**Trl Transcription activator GAGA, Drosophila melanogaster [Q08605]**

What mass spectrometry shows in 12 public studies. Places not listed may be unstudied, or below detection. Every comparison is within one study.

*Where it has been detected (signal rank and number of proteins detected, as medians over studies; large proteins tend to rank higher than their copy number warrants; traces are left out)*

head | #2400 of 6200 (2 studies)

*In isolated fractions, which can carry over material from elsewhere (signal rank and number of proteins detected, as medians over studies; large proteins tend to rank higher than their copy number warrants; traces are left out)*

Kc167 cells, nucleus | #250 of 3600 (1 study)
embryo, nuclear matrix | #270 of 1300 (1 study)
L2-4 cells, chromatin | #640 of 3400 (1 study)
embryo, nucleus | #780 of 3600 (1 study)

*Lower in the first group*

salm knockdown vs wild type [indirect flight muscles of adult Drosophila melanogaster]: 3.9x (n=2)
heterozygous dilp1 mutation vs mtDNA mutator alone [whole third instar Drosophila melanogaster larvae]: 1.7x (n=4)

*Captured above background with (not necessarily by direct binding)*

meta-loop anchor L34_A39 DNA vs control DNA pull-down [DNA pull-downs of in vitro assembled chromatin from Drosophila melanogaster embryo extract incubated with adult head nuclear extract]: 3.2x (n=3)
meta-loop anchor L34_A42 DNA vs control DNA pull-down [DNA pull-downs of in vitro assembled chromatin from Drosophila melanogaster embryo extract incubated with adult head nuclear extract]: 4.6x (n=3)
meta-loop anchor L24_A32 DNA vs control DNA pull-down [DNA pull-downs of in vitro assembled chromatin from Drosophila melanogaster embryo extract incubated with adult head nuclear extract]: 2.9x (n=3)
anti-dCoREST pull-down vs IgG control [anti-dCoREST pull-downs from nuclear extracts of Drosophila melanogaster S2 cells]: 3.7x (n=4)
double-stranded ISD vs single-stranded ISD DNA [nucleic acid affinity pull-downs from lysates of Drosophila melanogaster S2 cells]: quantified only in dsISD DNA (n=3)
hangover-GFP anti-GFP IP vs untagged control anti-GFP IP [nuclear extracts of Drosophila S2 cells]: quantified only in hangover-GFP IP (n=3)

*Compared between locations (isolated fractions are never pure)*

jump muscle vs flight muscle [Drosophila melanogaster]: 3.7x lower (n=2)